# Actl6b (Actin-like protein 6B) in Mus musculus

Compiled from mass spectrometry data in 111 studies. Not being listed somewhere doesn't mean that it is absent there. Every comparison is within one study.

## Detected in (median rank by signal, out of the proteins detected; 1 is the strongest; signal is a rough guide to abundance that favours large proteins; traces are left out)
  forebrain excitatory neurons	rank 540 of 4700 (1 study)
  dentate gyrus granule cell layer	rank 650 of 3700 (1 study)
  cortical neurons (Mus musculus with West Nile virus)	rank 940 of 4800 (1 study)
  embryonic cerebral cortex	rank 1200 of 6200 (2 studies, 860 to 1500)
  hippocampal CA pyramidal cell layer	rank 1200 of 3800 (1 study)
  cortical neurons	rank 1400 of 5200 (8 studies, middle half 700 to 1500)
  cerebellum	rank 1700 of 5700 (8 studies, middle half 1500 to 2200)
  midbrain	rank 1700 of 5100 (1 study)
  hippocampal neurons	rank 2300 of 8000 (1 study)
  prefrontal cortex	rank 2100 of 6200 (3 studies, 1900 to 3200)
  primary neurons	rank 2600 of 9200 (1 study)
  cytotoxic T cells	rank 2400 of 6800 (2 studies, 2300 to 2500)
  cerebral cortex	rank 2300 of 6300 (11 studies, middle half 1900 to 2800)
  dentate gyrus	rank 2100 of 4700 (1 study)
  hippocampus	rank 2300 of 4900 (26 studies, middle half 1900 to 2800)
  cultured hippocampal neurons	rank 2200 of 4400 (1 study)
  striatum	rank 2700 of 5700 (7 studies, 1300 to 4200)
  hypothalamus	rank 2900 of 6200 (4 studies, 2300 to 4800)
  brain	rank 2800 of 5800 (27 studies, middle half 2500 to 3100)
  thalamus	rank 3500 of 8800 (1 study)
  cortex	rank 2500 of 4200 (1 study)
  mixed forebrain culture	rank 2200 of 3300 (1 study)
  cortical cultures (Mus musculus with Human alphaherpesvirus 1)	rank 2600 of 4100 (1 study)
  cortico-hippocampal neurons	rank 2500 of 3800 (1 study)
  nucleus accumbens	rank 3000 of 5400 (1 study)
  retina	rank 3600 of 7300 (3 studies, 3300 to 4200)
  kidney	rank 4800 of 9400 (2 studies, 3500 to 6100)

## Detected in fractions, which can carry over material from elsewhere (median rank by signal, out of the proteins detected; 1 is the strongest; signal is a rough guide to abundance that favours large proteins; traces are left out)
  brain, pericentric heterochromatin	rank 100 of 2800 (1 study)
  brain, nucleus	rank 160 of 3100 (1 study)
  forebrain excitatory neurons, nucleus	rank 160 of 2100 (1 study)
  liver, nucleus	rank 770 of 2800 (1 study)
  cortical neuron soma, soma	rank 1600 of 5800 (1 study)

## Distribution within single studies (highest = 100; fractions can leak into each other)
  brain 100, liver 38, kidney 37

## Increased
  B cells purified from lymph nodes of adult C57BL/6 mice | anti-CD40 (40 h) vs naive | 1.7× (n=3)
  B cells purified from lymph nodes of adult C57BL/6 mice | anti-IgM (40 h) vs naive | 1.6× (n=3)
  neocortex lysate of CD-1 mice | E15.5 vs E14 | 4.5× (n=3)
  polysome fraction from neocortex of CD-1 mice | E17 vs E15.5 | 2.5× (n=3)

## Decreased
  brain of C57BL/6J mice | 4 weeks vs 1 week of age | 1.7× (n=9)
  kidney of C57BL/6J mice | 4 weeks vs 1 week of age | 2× (n=10)

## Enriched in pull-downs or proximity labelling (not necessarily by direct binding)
  BioID streptavidin pull-downs from cultured mouse cortical neurons | MECP2 BioID pull-down vs luciferase BioID control | 2.3× (n=3)
  anti-FLAG pull-downs from hippocampal nuclear extracts of kainic acid-injected 6-week-old mice | NPAS4-FLAG-HA pull-down vs wild-type control pull-down | quantified only in NPAS4 bait (n=3)
  Cplx4 peptide affinity purifications from detergent extracts of adult mouse retina | wild-type Cplx4 peptide pull-down vs SNARE-binding-deficient mutant Cplx4 peptide pull-down | 2.1× (n=6, technical repeats)

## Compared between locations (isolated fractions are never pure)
  Mus musculus | isolated brain endothelial cells vs full brain tissue | 6.3× lower (n=4)
  Mus musculus | dentate gyrus granule cells vs CA pyramidal cells | 2.1× higher (n=2)
  Mus musculus | dorsal spinal cord vs dorsal root ganglia | 2.7× higher (n=6)
  Mus musculus | kidney vs brain | 2.8× lower (n=2)
  Mus musculus | liver vs brain | 2.6× lower (n=2)